## Lipid changes in Trypanosoma brucei brucei 427 bloodstream forms treated with Pathogen Box compound MMV689028

Bloodstream-form Trypanosoma brucei brucei 427 cells in culture were exposed for five hours to 0.5 µM MMV689028, a Pathogen Box compound active against trypanosomes, or to DMSO. Cell extracts were profiled by reversed-phase LC-MS to look for signs of the compound's mode of action. Lipid identities are based on accurate mass.

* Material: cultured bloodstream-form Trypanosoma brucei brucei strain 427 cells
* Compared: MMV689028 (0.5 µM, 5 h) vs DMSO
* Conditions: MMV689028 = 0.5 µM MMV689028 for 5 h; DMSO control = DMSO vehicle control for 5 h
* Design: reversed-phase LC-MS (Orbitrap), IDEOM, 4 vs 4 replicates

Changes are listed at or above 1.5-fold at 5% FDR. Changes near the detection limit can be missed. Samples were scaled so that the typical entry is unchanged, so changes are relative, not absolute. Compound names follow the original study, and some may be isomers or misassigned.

Of 353 compounds compared, 34 were higher and 44 lower in “MMV689028” than in “DMSO control”.

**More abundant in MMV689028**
metabolite	fold_change	same_direction_in
N-Arachidoyl ethanolamine	19×	4/4
N-(11Z-Eicosenoyl) ethanolamine	16×	4/4
N-Oleoyl ethanolamine	12×	4/4
LPA 18:0	5.2×	4/4
LPC 18:0	4.7×	4/4
N-Oleoyl glycine	4.6×	4/4
LPC 16:0	4.3×	4/4
LPE 20:0	3.9×	4/4
LPA 16:0	3.7×	4/4
Octadecanamide	3.1×	4/4
Dodecanamide	2.9×	4/4
LPE 22:0	2.9×	4/4
SM 38:2;O2	2.9×	4/4
Dehydrophytosphingosine	2.8×	4/4
LPC O-16:0	2.7×	4/4
LPC 20:1	2.5×	4/4
LPE 18:0	2.4×	4/4
LPE 22:1	2.3×	4/4
SM 42:3;O2	2.2×	4/4
PE P-34:1	2.1×	4/4
SM 40:2;O2	2.1×	4/4
PC O-32:0	2×	4/4
LPC 14:0	2×	4/4
PC 32:0	2×	4/4
LPE 16:0	1.9×	4/4
PE 34:0	1.9×	4/4
PS O-32:0	1.8×	4/4
SM 18:2;O2/22:1	1.8×	4/4
LPC 18:1	1.8×	4/4
LPS 18:0	1.8×	4/4
SM 36:2;O2	1.7×	4/4
PC P-32:0	1.6×	4/4
PE-Cer 15:1;O2/20:0;O	1.6×	4/4
PI 34:1	1.6×	4/4

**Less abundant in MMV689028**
molecule	fold_change	same_direction_in
CAR 16:2	14×	4/4
LPC 20:5	4.9×	4/4
PS O-18:0/22:2	3.3×	4/4
PS O-18:0/22:1	2.8×	4/4
PE P-42:1	2.5×	4/4
N-Palmitoyl methionine	2.5×	4/4
PS O-18:0	2.4×	4/4
5-Hydroxy-12-oxo-ETE	2.4×	4/4
PS 38:1	2.2×	4/4
PE P-40:0	2.2×	4/4
PE P-42:2	2.2×	4/4
PG 32:0	2.2×	4/4
PC 40:10	2.1×	4/4
PC 42:11	2.1×	4/4
Eicosapentaenoic acid	2.1×	4/4
TG 56:10	2.1×	4/4
LPC 18:2	2.1×	4/4
PS 38:2	2×	4/4
PIP 36:4	2×	4/4
Lathosterol	1.9×	4/4
PS 42:10	1.8×	4/4
PC 40:2	1.8×	3/3
PA O-36:2	1.8×	4/4
1-Deoxysphinganine	1.8×	4/4
PE P-38:0	1.8×	4/4
FA 20:4	1.8×	4/4
PG 40:8	1.8×	4/4
PC 34:5	1.7×	4/4
PS O-40:6	1.7×	4/4
PC 22:6_22:6	1.6×	4/4
PC 42:10	1.6×	4/4
PS O-34:1	1.6×	4/4
PC 32:3	1.6×	4/4
PC 40:9	1.6×	4/4
PE P-20:0	1.6×	4/4
PC P-36:1	1.6×	4/4
PC P-38:3	1.6×	4/4
LPE 18:1	1.6×	4/4
PC 42:7	1.6×	4/4
PC 42:8	1.6×	4/4
4-Hydroxysphinganine	1.5×	4/4
PC 42:9	1.5×	4/4
PC 44:11	1.5×	3/3
PS O-38:4	1.5×	4/4

N-acylethanolamines (arachidoyl, eicosenoyl and oleoyl) rise 12- to 19-fold. Saturated lysophospholipids also rise, including LPC 16:0 and 18:0 and LPA 16:0 and 18:0, whereas polyunsaturated LPC 20:5 falls. The acylcarnitine CAR 16:2 drops more than ten-fold, and many ether-linked PS and PE species decrease.